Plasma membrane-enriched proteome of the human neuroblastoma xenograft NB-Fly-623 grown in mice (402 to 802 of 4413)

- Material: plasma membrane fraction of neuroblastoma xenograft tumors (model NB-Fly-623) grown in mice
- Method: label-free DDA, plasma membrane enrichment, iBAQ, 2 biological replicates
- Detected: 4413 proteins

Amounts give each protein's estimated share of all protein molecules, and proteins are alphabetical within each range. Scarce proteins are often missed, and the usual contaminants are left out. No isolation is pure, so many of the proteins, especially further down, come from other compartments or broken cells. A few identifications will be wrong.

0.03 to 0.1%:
Gene	Protein name	Known location
ABCB6	ATP-binding cassette sub-family B member 6	cell membrane and mitochondrion
ACTR3	Actin-related protein 3	cytoplasm and cytoskeleton
ADH5	Alcohol dehydrogenase class-3	cytoplasm
AHSA1	Activator of 90 kDa heat shock protein ATPase homolog 1	cytoplasm and cytosol
ALCAM	CD166 antigen	cell membrane and cell projection
ALYREF	THO complex subunit 4	nucleus and cytoplasm
ANO6	Anoctamin-6	cell membrane
APEX1	DNA repair nuclease/redox regulator APEX1	nucleus and nucleolus
ARF5	ADP-ribosylation factor 5	Golgi and cytoplasm
ARL6IP5	PRA1 family protein 3	endoplasmic reticulum and cell membrane
ARL8A	ADP-ribosylation factor-like protein 8A	late endosome membrane and lysosome
ARPC4	Actin-related protein 2/3 complex subunit 4	cytoplasm and cytoskeleton
ATIC	Bifunctional purine biosynthesis protein ATIC	cytoplasm and cytosol
ATP5F1C	ATP synthase F(1) complex subunit gamma, mitochondrial	mitochondrion
ATP5MG	ATP synthase F(0) complex subunit g, mitochondrial	mitochondrion
ATP5PB	ATP synthase peripheral stalk subunit b, mitochondrial	mitochondrion
ATP5PD	ATP synthase peripheral stalk subunit d, mitochondrial	mitochondrion
ATP6V1D	V-type proton ATPase subunit D	membrane and cytoplasmic vesicle
BANF1	Barrier-to-autointegration factor	nucleus and chromosome
CAND1	Cullin-associated NEDD8-dissociated protein 1	cytoplasm and nucleus
CAPN5	Calpain-5	
CAPZA1	F-actin-capping protein subunit alpha-1	cytoplasm and cytoskeleton
CAPZB	F-actin-capping protein subunit beta	cytoplasm and cytoskeleton
CCDC47	PAT complex subunit CCDC47	endoplasmic reticulum and rough endoplasmic reticulum membrane
CD200	OX-2 membrane glycoprotein	cell membrane
CDC37	Hsp90 co-chaperone Cdc37	cytoplasm
CLIC1	Chloride intracellular channel protein 1	nucleus and cytoplasm
CNP	2',3'-cyclic-nucleotide 3'-phosphodiesterase	membrane and melanosome
COX6A1	Cytochrome c oxidase subunit 6A1, mitochondrial	mitochondrion
CPD	Carboxypeptidase D	cell membrane
DBI	Acyl-CoA-binding protein	endoplasmic reticulum and Golgi
DCTN2	Dynactin subunit 2	cytoplasm and cytoskeleton
DDX39B	Spliceosome RNA helicase DDX39B	nucleus and cytoplasm
DNAJB11	DnaJ homolog subfamily B member 11	endoplasmic reticulum
DPYSL5	Dihydropyrimidinase-related protein 5	cytoplasm
DYNC1H1	Cytoplasmic dynein 1 heavy chain 1	cytoplasm and cytoskeleton
DYNC1I2	Cytoplasmic dynein 1 intermediate chain 2	cytoplasm and cytoskeleton
EEF1D	Elongation factor 1-delta	nucleus
ELMOD2	ELMO domain-containing protein 2	
ELOB	Elongin-B	nucleus
EMD	Emerin	nucleus
ENO2	Gamma-enolase	cytoplasm and cell membrane
ERGIC1	Endoplasmic reticulum-Golgi intermediate compartment protein 1	endoplasmic reticulum and Golgi
ERP44	Endoplasmic reticulum resident protein 44	endoplasmic reticulum
ESD	S-formylglutathione hydrolase	cytoplasm and cytoplasmic vesicle
FAM3C	Protein FAM3C	secreted and cytoplasmic vesicle
FHL1	Four and a half LIM domains protein 1	cytoplasm and nucleus
FKBP4	Peptidyl-prolyl cis-trans isomerase FKBP4	cytoplasm and cytosol
GFRA3	GDNF family receptor alpha-3	cell membrane
GLO1	Lactoylglutathione lyase	
GNG5	Guanine nucleotide-binding protein G(I)/G(S)/G(O) subunit gamma-5	cell membrane
GPC1	Glypican-1	cell membrane and endosome
GPM6A	Neuronal membrane glycoprotein M6-a	cell membrane and cell projection
GPRIN1	G protein-regulated inducer of neurite outgrowth 1	cell membrane and cell projection
H1-4	Histone H1.4	nucleus and chromosome
HACD3	Very-long-chain (3R)-3-hydroxyacyl-CoA dehydratase 3	endoplasmic reticulum
HDGF	Hepatoma-derived growth factor	nucleus and cytoplasm
HM13	Signal peptide peptidase	endoplasmic reticulum and membrane
HMOX2	Heme oxygenase 2	microsome membrane and endoplasmic reticulum
HNRNPU	Heterogeneous nuclear ribonucleoprotein U	nucleus and chromosome
HPRT1	Hypoxanthine-guanine phosphoribosyltransferase	cytoplasm
HSBP1	Heat shock factor-binding protein 1	nucleus
HSPA4	Heat shock 70 kDa protein 4	cytoplasm
HSPH1	Heat shock protein 105 kDa	cytoplasm
ILF2	Interleukin enhancer-binding factor 2	nucleus and nucleolus
ILVBL	2-hydroxyacyl-CoA lyase 2	endoplasmic reticulum
IPO5	Importin-5	cytoplasm and nucleus
ITGA1	Integrin alpha-1	membrane
ITM2C	Integral membrane protein 2C	lysosome and cell membrane
JPT1	Jupiter microtubule associated homolog 1	nucleus and cytoplasm
KPNB1	Importin subunit beta-1	cytoplasm and nucleus
KRTCAP2	Dolichyl-diphosphooligosaccharide--protein glycosyltransferase subunit KCP2	endoplasmic reticulum
LAMP1	Lysosome-associated membrane glycoprotein 1	lysosome and endosome membrane
LAMTOR4	Ragulator complex protein LAMTOR4	lysosome
LNPK	Endoplasmic reticulum junction formation protein lunapark	endoplasmic reticulum
LPAR1	Lysophosphatidic acid receptor 1	cell surface and cell membrane
LSAMP	Limbic system-associated membrane protein	cell membrane
MANF	Mesencephalic astrocyte-derived neurotrophic factor	secreted and endoplasmic reticulum
MAPRE1	Microtubule-associated protein RP/EB family member 1	cytoplasm and cytoskeleton
MDH2	Malate dehydrogenase, mitochondrial	mitochondrion
MDK	Midkine	secreted
MLEC	Malectin	endoplasmic reticulum
MPDU1	Mannose-P-dolichol utilization defect 1 protein	membrane
MSN	Moesin	cell membrane and cytoplasm
MTDH	Protein LYRIC	endoplasmic reticulum and nucleus
MYADM	Myeloid-associated differentiation marker	membrane
MYH10	Myosin-10	cell projection and lamellipodium
MYL6	Myosin light polypeptide 6	
NAPA	Alpha-soluble NSF attachment protein	cell membrane
NARS1	Asparagine--tRNA ligase, cytoplasmic	cytoplasm
NDRG3	Protein NDRG3	
NRP2	Neuropilin-2	membrane and secreted
NSG2	Neuronal vesicle trafficking-associated protein 2	membrane and Golgi
NUDT5	ADP-sugar pyrophosphatase	nucleus
PAFAH1B3	Platelet-activating factor acetylhydrolase IB subunit alpha1	cytoplasm
PCNA	Proliferating cell nuclear antigen	nucleus
PFDN2	Prefoldin subunit 2	nucleus and cytoplasm
PFDN5	Prefoldin subunit 5	nucleus and cytoplasm
PFKP	ATP-dependent 6-phosphofructokinase, platelet type	cytoplasm
PNP	Purine nucleoside phosphorylase	cytoplasm
PRPH	Peripherin	cytoplasm and cytoskeleton
PRXL2A	Peroxiredoxin-like 2A	cytoplasm and secreted
PSMA5	Proteasome subunit alpha type-5	cytoplasm and nucleus
PSMA7	Proteasome subunit alpha type-7	cytoplasm and nucleus
PSME3	Proteasome activator complex subunit 3	nucleus and cytoplasm
PTPN1	Tyrosine-protein phosphatase non-receptor type 1	endoplasmic reticulum
RAB21	Ras-related protein Rab-21	endoplasmic reticulum and Golgi
RAB2B	Ras-related protein Rab-2B	cell membrane and endoplasmic reticulum
RAB8A	Ras-related protein Rab-8A	cell membrane and Golgi
RAB9B	Ras-related protein Rab-9B	cell membrane and cytoplasmic vesicle
RCN1	Reticulocalbin-1	endoplasmic reticulum
RPL22	Large ribosomal subunit protein eL22	cytoplasm
RPL23	Large ribosomal subunit protein uL14	cytoplasm
RPL24	Large ribosomal subunit protein eL24	cytoplasm
RPL29	Large ribosomal subunit protein eL29	cytoplasm
RPL32	Large ribosomal subunit protein eL32	cytoplasm
RPS11	Small ribosomal subunit protein uS17	cytoplasm and nucleus
RPS12	Small ribosomal subunit protein eS12	cytoplasm and nucleus
RPS13	Small ribosomal subunit protein uS15	cytoplasm and nucleus
RPS18	Small ribosomal subunit protein uS13	cytoplasm
RPS27	Small ribosomal subunit protein eS27	cytoplasm and nucleus
RPS28	Small ribosomal subunit protein eS28	cytoplasm and cytosol
RPS3	Small ribosomal subunit protein uS3	cytoplasm and nucleus
RPSA	Small ribosomal subunit protein uS2	cell membrane and cytoplasm
RTN1	Reticulon-1	endoplasmic reticulum and Golgi
RUFY3	Protein RUFY3	cytoplasm and endomembrane system
SCAMP2	Secretory carrier-associated membrane protein 2	Golgi and recycling endosome membrane
SEC22B	Vesicle-trafficking protein SEC22b	endoplasmic reticulum and Golgi
SEC61G	Protein transport protein Sec61 subunit gamma	endoplasmic reticulum
SEPTIN11	Septin-11	cytoplasm and cytoskeleton
SEPTIN6	Septin-6	cytoplasm and cytoskeleton
SEPTIN9	Septin-9	cytoplasm and cytoskeleton
SERINC1	Serine incorporator 1	endoplasmic reticulum
SLC10A4	Sodium/bile acid cotransporter 4	cell membrane
SLC25A3	Solute carrier family 25 member 3	mitochondrion
SLC39A14	Metal cation symporter ZIP14	cell membrane and apical cell membrane
SLC7A5	Large neutral amino acids transporter small subunit 1	apical cell membrane and cell membrane
SPCS2	Signal peptidase complex subunit 2	endoplasmic reticulum
SPCS3	Signal peptidase complex subunit 3	endoplasmic reticulum
SPTAN1	Spectrin alpha chain, non-erythrocytic 1	cytoplasm and cytoskeleton
SSR3	Translocon-associated protein subunit gamma	endoplasmic reticulum
STT3A	Dolichyl-diphosphooligosaccharide--protein glycosyltransferase subunit STT3A	endoplasmic reticulum
STX1B	Syntaxin-1B	membrane and nucleus
STX7	Syntaxin-7	early endosome membrane
SV2A	Synaptic vesicle glycoprotein 2A	presynapse and cytoplasmic vesicle
SYT2	Synaptotagmin-2	cytoplasmic vesicle and secretory vesicle
TBCA	Tubulin-specific chaperone A	cytoplasm and cytoskeleton
TKT	Transketolase	
TMED10	Transmembrane emp24 domain-containing protein 10	endoplasmic reticulum and Golgi
TMED2	Transmembrane emp24 domain-containing protein 2	cytoplasmic vesicle membrane and cytoplasmic vesicle
TMED4	Transmembrane emp24 domain-containing protein 4	endoplasmic reticulum
TMEM43	Transmembrane protein 43	endoplasmic reticulum and nucleus
TOMM70	Mitochondrial import receptor subunit TOM70	mitochondrion
TPT1	Translationally-controlled tumor protein	cytoplasm
TSN	Translin	cytoplasm and nucleus
TUFM	Elongation factor Tu, mitochondrial	mitochondrion
TXNDC5	Thioredoxin domain-containing protein 5	endoplasmic reticulum
UBE2I	SUMO-conjugating enzyme UBC9	nucleus and cytoplasm
UQCR10	Cytochrome b-c1 complex subunit 9	mitochondrion
UQCRC1	Cytochrome b-c1 complex subunit 1, mitochondrial	mitochondrion
VARS1	Valine--tRNA ligase	
VKORC1	Vitamin K epoxide reductase complex subunit 1	endoplasmic reticulum
VPS29	Vacuolar protein sorting-associated protein 29	cytoplasm and membrane
WDR1	WD repeat-containing protein 1	cytoplasm and cytoskeleton
YBX1	Y-box-binding protein 1	cytoplasm and nucleus
YWHAH	14-3-3 protein eta	

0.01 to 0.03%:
Gene	Protein name	Known location
AARS1	Alanine--tRNA ligase, cytoplasmic	cytoplasm and nucleus
ACAT2	Acetyl-CoA acetyltransferase, cytosolic	cytoplasm and cytosol
ACOT7	Cytosolic acyl coenzyme A thioester hydrolase	cytoplasm and cytosol
ACSL3	Fatty acid CoA ligase Acsl3	mitochondrion and peroxisome
ACTN4	Alpha-actinin-4	nucleus and cytoplasm
ACTR1A	Alpha-centractin	cytoplasm and cytoskeleton
ADD1	Alpha-adducin	cytoplasm and cytoskeleton
AGPS	Alkyldihydroxyacetonephosphate synthase, peroxisomal	peroxisome
AKAP12	A-kinase anchor protein 12	cytoplasm and cell cortex
AKR1B1	Aldo-keto reductase family 1 member B1	cytoplasm
ALB	Albumin	secreted
ANP32E	Acidic leucine-rich nuclear phosphoprotein 32 family member E	cytoplasm and nucleus
AP2B1	AP-2 complex subunit beta	cell membrane and membrane
APP	Amyloid-beta precursor protein	cell membrane and membrane
AQP4	Aquaporin-4	cell membrane and basolateral cell membrane
ARHGAP1	Rho GTPase-activating protein 1	cytoplasm
ARPC2	Actin-related protein 2/3 complex subunit 2	cytoplasm and cytoskeleton
ARVCF	Splicing regulator ARVCF	cell junction and adherens junction
ATL3	Atlastin-3	endoplasmic reticulum
ATP5ME	ATP synthase F(0) complex subunit e, mitochondrial	mitochondrion
ATP5MF	ATP synthase F(0) complex subunit f, mitochondrial	mitochondrion
ATP6V1C1	V-type proton ATPase subunit C 1	cytoplasmic vesicle and secretory vesicle
ATP6V1G2	V-type proton ATPase subunit G 2	melanosome and cytoplasmic vesicle
ATP6V1H	V-type proton ATPase subunit H	cytoplasmic vesicle and clathrin-coated vesicle membrane
BUB3	Mitotic checkpoint protein BUB3	nucleus and chromosome
C1QBP	Complement component 1 Q subcomponent-binding protein, mitochondrial	mitochondrion and nucleus
CACNA2D1	Voltage-dependent calcium channel subunit alpha-2/delta-1	membrane and cell membrane
CAP1	Adenylyl cyclase-associated protein 1	cell membrane
CASK	Peripheral plasma membrane protein CASK	nucleus and cytoplasm
CBR1	Carbonyl reductase [NADPH] 1	cytoplasm
CD151	CD151 antigen	cell membrane
CDK1	Cyclin-dependent kinase 1	nucleus and cytoplasm
CERS2	Ceramide synthase 2	endoplasmic reticulum
CHCHD2/CHCHD2P9	Coiled-coil-helix-coiled-coil-helix domain-containing protein 2	nucleus and mitochondrion
CHMP5	Charged multivesicular body protein 5	cytoplasm and cytosol
CHMP6	Charged multivesicular body protein 6	endomembrane system and endosome membrane
CISD1	CDGSH iron-sulfur domain-containing protein 1	mitochondrion
CNPY2	Protein canopy homolog 2	endoplasmic reticulum
CNPY3	Protein canopy homolog 3	endoplasmic reticulum
COPS6	COP9 signalosome complex subunit 6	nucleus and cytoplasm
COX17	Cytochrome c oxidase copper chaperone	mitochondrion and cytoplasm
COX5B	Cytochrome c oxidase subunit 5B, mitochondrial	mitochondrion
COX6B1	Cytochrome c oxidase subunit 6B1	mitochondrion
CSE1L	Exportin-2	cytoplasm and nucleus
CSRP1	Cysteine and glycine-rich protein 1	nucleus
CYCS	Cytochrome c	mitochondrion
DARS1	Aspartate--tRNA ligase, cytoplasmic	cytoplasm and cytosol
DBNL	Drebrin-like protein	cytoplasm and cytoskeleton
DCAKD	Dephospho-CoA kinase domain-containing protein	
DDAH2	Putative hydrolase DDAH2	cytoplasm and mitochondrion
DDR2	Discoidin domain-containing receptor 2	cell membrane
DDX19A	ATP-dependent RNA helicase DDX19A	cytoplasm and nucleus
DDX6	Probable ATP-dependent RNA helicase DDX6	cytoplasm and p-body
DERL2	Derlin-2	endoplasmic reticulum
DNAJA1	DnaJ homolog subfamily A member 1	membrane and cytoplasm
DNAJC13	DnaJ homolog subfamily C member 13	early endosome and early endosome membrane
DPM1	Dolichol-phosphate mannosyltransferase subunit 1	endoplasmic reticulum
DPYSL4	Dihydropyrimidinase-related protein 4	cytoplasm
DSTN	Destrin	
DYNC1LI2	Cytoplasmic dynein 1 light intermediate chain 2	cytoplasm and cytoskeleton
DYNLRB1	Dynein light chain roadblock-type 1	cytoplasm and cytoskeleton
EFNB3	Ephrin-B3	membrane
EIF1	Eukaryotic translation initiation factor 1	cytoplasm
EIF3I	Eukaryotic translation initiation factor 3 subunit I	cytoplasm
EIF6	Eukaryotic translation initiation factor 6	cytoplasm and nucleus
EPRS1	Bifunctional glutamate/proline--tRNA ligase	cytoplasm and cytosol
ERLIN2	Erlin-2	endoplasmic reticulum
ERP29	Endoplasmic reticulum resident protein 29	endoplasmic reticulum and melanosome
EZR	Ezrin	apical cell membrane and cell projection
FAM234A	Protein FAM234A	membrane
FARP1	FERM, ARHGEF and pleckstrin domain-containing protein 1	cell membrane and synapse
FDPS	Farnesyl pyrophosphate synthase	cytoplasm
FEN1	Flap endonuclease 1	nucleus and nucleolus
FIS1	Mitochondrial fission 1 protein	mitochondrion and peroxisome
FKBP8	Peptidyl-prolyl cis-trans isomerase FKBP8	mitochondrion
G6PC3	Glucose-6-phosphatase 3	endoplasmic reticulum
GABARAPL2	Gamma-aminobutyric acid receptor-associated protein-like 2	cytoplasmic vesicle and autophagosome
GALNT2	Polypeptide N-acetylgalactosaminyltransferase 2	Golgi and secreted
GBA1	Lysosomal acid glucosylceramidase	lysosome
GET3	ATPase GET3	cytoplasm and endoplasmic reticulum
GNAI1	Guanine nucleotide-binding protein G(i) subunit alpha-1	nucleus and cytoplasm
GNPDA1	Glucosamine-6-phosphate deaminase 1	cytoplasm
GOLGA7	Golgin subfamily A member 7	Golgi
GOLM1	Golgi membrane protein 1	Golgi
GOSR1	Golgi SNAP receptor complex member 1	Golgi
GOSR2	Golgi SNAP receptor complex member 2	Golgi and endoplasmic reticulum
GPC2	Glypican-2	cell membrane and secreted
GPN2	GPN-loop GTPase 2	
H1-10	Histone H1.10	nucleus and chromosome
HNRNPA3	Heterogeneous nuclear ribonucleoprotein A3	nucleus
HNRNPH1	Heterogeneous nuclear ribonucleoprotein H	nucleus and nucleoplasm
HSD17B4	Peroxisomal multifunctional enzyme type 2	peroxisome
ILF3	Interleukin enhancer-binding factor 3	nucleus and nucleolus
IMMT	MICOS complex subunit MIC60	mitochondrion
ITPA	Inosine triphosphate pyrophosphatase	cytoplasm
KDELR1	ER lumen protein-retaining receptor 1	Golgi and cytoplasmic vesicle
KIF5B	Kinesin-1 heavy chain	cytoplasm and cytoskeleton
KLC1	Kinesin light chain 1	cell projection and growth cone
KRAS	GTPase KRas	cell membrane and endomembrane system
KTN1	Kinectin	endoplasmic reticulum
LANCL1	Glutathione S-transferase LANCL1	cytoplasm and cell membrane
LYN	Tyrosine-protein kinase Lyn	cell membrane and nucleus
MACROH2A1	Core histone macro-H2A.1	nucleus and chromosome
MAP2	Microtubule-associated protein 2	cytoplasm and cytoskeleton
MFSD9	Major facilitator superfamily domain-containing protein 9	membrane
MPZ	Myelin protein P0	cell membrane and myelin membrane
MSMO1	Methylsterol monooxygenase 1	endoplasmic reticulum
MT-ATP6	ATP synthase F(0) complex subunit a	mitochondrion
MTPN	Myotrophin	cytoplasm and nucleus
MYL6B	Myosin light chain 6B	
MYO1B	Unconventional myosin-Ib	
NAP1L4	Nucleosome assembly protein 1-like 4	nucleus and cytoplasm
NAPB	Beta-soluble NSF attachment protein	membrane
NDRG4	Protein NDRG4	cytoplasm and cytosol
NDUFA5	NADH dehydrogenase [ubiquinone] 1 alpha subcomplex subunit 5	mitochondrion
NDUFB1	NADH dehydrogenase [ubiquinone] 1 beta subcomplex subunit 1	mitochondrion
NENF	Neudesin	secreted and extracellular space
NNT	NAD(P) transhydrogenase, mitochondrial	mitochondrion
NPY	Pro-neuropeptide Y	secreted and cytoplasmic vesicle
NUCB2	Nucleobindin-2	Golgi and membrane
OCC1	Overexpressed in colon carcinoma 1 protein	
OSBPL8	Oxysterol-binding protein-related protein 8	endoplasmic reticulum and nucleus
OSTC	Oligosaccharyltransferase complex subunit OSTC	endoplasmic reticulum and membrane
PAFAH1B1	Platelet-activating factor acetylhydrolase IB subunit beta	cytoplasm and cytoskeleton
PCDHB8	Protocadherin beta-8	cell membrane
PDCD6	Programmed cell death protein 6	endoplasmic reticulum and cytoplasmic vesicle
PEA15	Astrocytic phosphoprotein PEA-15	cytoplasm
PFDN6	Prefoldin subunit 6	
PFN2	Profilin-2	cytoplasm and cytoskeleton
PGD	6-phosphogluconate dehydrogenase, decarboxylating	cytoplasm
PIN1	Peptidyl-prolyl cis-trans isomerase NIMA-interacting 1	nucleus and cytoplasm
PIP4P2	Type 2 phosphatidylinositol 4,5-bisphosphate 4-phosphatase	late endosome membrane and lysosome
PLD3	5'-3' exonuclease PLD3	endoplasmic reticulum and lysosome
PLXNB2	Plexin-B2	cell membrane
PRAF2	PRA1 family protein 2	endosome membrane
PRDX4	Peroxiredoxin-4	cytoplasm and endoplasmic reticulum
PRDX5	Peroxiredoxin-5, mitochondrial	mitochondrion and cytoplasm
PREB	Guanine nucleotide-exchange factor SEC12	endoplasmic reticulum and nucleus
PRKAR1A	cAMP-dependent protein kinase type I-alpha regulatory subunit	cell membrane
PRPF19	Pre-mRNA-processing factor 19	nucleus and nucleoplasm
PRPS1	Ribose-phosphate pyrophosphokinase 1	
PSAP	Prosaposin	lysosome and secreted
PSMA3	Proteasome subunit alpha type-3	cytoplasm and nucleus
PSMA6	Proteasome subunit alpha type-6	cytoplasm and nucleus
PSMB1	Proteasome subunit beta type-1	cytoplasm and nucleus
PSMB3	Proteasome subunit beta type-3	cytoplasm and nucleus
PSMB4	Proteasome subunit beta type-4	cytoplasm and nucleus
PSMB5	Proteasome subunit beta type-5	cytoplasm and nucleus
PSMD11	26S proteasome non-ATPase regulatory subunit 11	nucleus and cytoplasm
PSMD7	26S proteasome non-ATPase regulatory subunit 7	
PTBP1	Polypyrimidine tract-binding protein 1	nucleus
QDPR	Dihydropteridine reductase	
RAB1B	Ras-related protein Rab-1B	cytoplasm and membrane
RAB39B	Ras-related protein Rab-39B	cell membrane and cytoplasmic vesicle membrane
RAB5B	Ras-related protein Rab-5B	cell membrane and early endosome membrane
RAB6B	Ras-related protein Rab-6B	Golgi and endoplasmic reticulum
RCN2	Reticulocalbin-2	endoplasmic reticulum
RELL1	RELT-like protein 1	cell membrane
RER1	Protein RER1	Golgi
RGS4	Regulator of G-protein signaling 4	
RHEB	GTP-binding protein Rheb	endomembrane system and lysosome
RP2	Protein XRP2	cell membrane and cell projection
RPL26	Large ribosomal subunit protein uL24	cytoplasm
RPL38	Large ribosomal subunit protein eL38	cytoplasm
RPS15A	Small ribosomal subunit protein uS8	cytoplasm and nucleus
RPS17	Small ribosomal subunit protein eS17	cytoplasm and nucleus
RPS19	Small ribosomal subunit protein eS19	cytoplasm and nucleus
RPS24	Small ribosomal subunit protein eS24	cytoplasm and nucleus
RPS25	Small ribosomal subunit protein eS25	cytoplasm
RPS3A	Small ribosomal subunit protein eS1	cytoplasm and nucleus
RPS4X	Small ribosomal subunit protein eS4, X isoform	cytoplasm and nucleus
RPS9	Small ribosomal subunit protein uS4	cytoplasm and nucleus
RTN3	Reticulon-3	endoplasmic reticulum and Golgi
RUVBL1	RuvB-like 1	nucleus and nucleoplasm
S100A10	Protein S100-A10	
SCG3	Secretogranin-3	cytoplasmic vesicle and secretory vesicle
SCRIB	Protein scribble homolog	cell membrane and cell junction
SDF2	Stromal cell-derived factor 2	secreted
SEC13	Protein SEC13 homolog	cytoplasmic vesicle and copii-coated vesicle membrane
SEC61A1	Protein transport protein Sec61 subunit alpha isoform 1	endoplasmic reticulum
SEC63	Translocation protein SEC63 homolog	endoplasmic reticulum
SFT2D2	Vesicle transport protein SFT2B	membrane
SFXN1	Sideroflexin-1	mitochondrion
SGTA	Small glutamine-rich tetratricopeptide repeat-containing protein alpha	cytoplasm and nucleus
SLC16A1	Monocarboxylate transporter 1	cell membrane and basolateral cell membrane
SLC1A5	Neutral amino acid transporter B(0)	cell membrane and melanosome
SLC25A5	ADP/ATP translocase 2	mitochondrion and membrane
SLC35F6	Solute carrier family 35 member F6	mitochondrion and lysosome
SLC38A2	Sodium-coupled neutral amino acid symporter 2	cell membrane
SLC6A2	Sodium-dependent noradrenaline transporter	cell membrane and cell projection
SLC7A6	Y+L amino acid transporter 2	cell membrane
SMPD3	Sphingomyelin phosphodiesterase 3	Golgi and cell membrane
SNX3	Sorting nexin-3	early endosome and cytoplasmic vesicle
SPNS1	Protein spinster homolog 1	lysosome and mitochondrion
SPTBN1	Spectrin beta chain, non-erythrocytic 1	cytoplasm and cytoskeleton
SRSF3	Serine/arginine-rich splicing factor 3	nucleus and cytoplasm
SSR1	Translocon-associated protein subunit alpha	endoplasmic reticulum
ST13/ST13P5/ST13P4	Hsc70-interacting protein	cytoplasm
STMN4	Stathmin-4	Golgi and cell projection
STOM	Stomatin	cell membrane and cytoplasm
STOML2	Stomatin-like protein 2, mitochondrial	cell membrane and mitochondrion
STX2	Syntaxin-2	membrane
STX4	Syntaxin-4	cell membrane and cell projection
STX6	Syntaxin-6	Golgi and recycling endosome membrane
SURF4	Surfeit locus protein 4	endoplasmic reticulum and Golgi
SYNCRIP	Heterogeneous nuclear ribonucleoprotein Q	cytoplasm and microsome
TAC3	Tachykinin-3	secreted
TFRC	Transferrin receptor protein 1	cell membrane and melanosome
TIMM13	Mitochondrial import inner membrane translocase subunit Tim13	mitochondrion
TIMP2	Metalloproteinase inhibitor 2	secreted
TMEM165	Putative divalent cation/proton antiporter TMEM165	Golgi
TMEM169	Transmembrane protein 169	membrane
TMEM33	Transmembrane protein 33	endoplasmic reticulum and melanosome
TMEM97	Sigma intracellular receptor 2	rough endoplasmic reticulum membrane and nucleus
TMX1	Thioredoxin-related transmembrane protein 1	endoplasmic reticulum and mitochondrion
TOMM22	Mitochondrial import receptor subunit TOM22 homolog	mitochondrion
TPD52L2	Tumor protein D54	
TRIP13	Pachytene checkpoint protein 2 homolog	
TST	Thiosulfate sulfurtransferase	mitochondrion
TXNL1	Thioredoxin-like protein 1	cytoplasm and nucleus
UBA1	Ubiquitin-like modifier-activating enzyme 1	cytoplasm and mitochondrion
UBE2V1	Ubiquitin-conjugating enzyme E2 variant 1	nucleus
UBQLN1	Ubiquilin-1	cytoplasm and nucleus
UFM1	Ubiquitin-fold modifier 1	nucleus and cytoplasm
UGGT1	UDP-glucose:glycoprotein glucosyltransferase 1	endoplasmic reticulum
UQCRB	Cytochrome b-c1 complex subunit 7	mitochondrion
USP14	Ubiquitin carboxyl-terminal hydrolase 14	cytoplasm and cell membrane
VAMP7	Vesicle-associated membrane protein 7	cytoplasmic vesicle and secretory vesicle membrane
VPS28	Vacuolar protein sorting-associated protein 28 homolog	cell membrane and late endosome membrane
VPS35	Vacuolar protein sorting-associated protein 35	cytoplasm and membrane
VTA1	Vacuolar protein sorting-associated protein VTA1 homolog	cytoplasm and endosome membrane
WDFY1	WD repeat and FYVE domain-containing protein 1	early endosome
XPO1	Exportin-1	cytoplasm and nucleus
XRCC6	X-ray repair cross-complementing protein 6	nucleus and chromosome
YKT6	Synaptobrevin homolog YKT6	cytoplasm and cytosol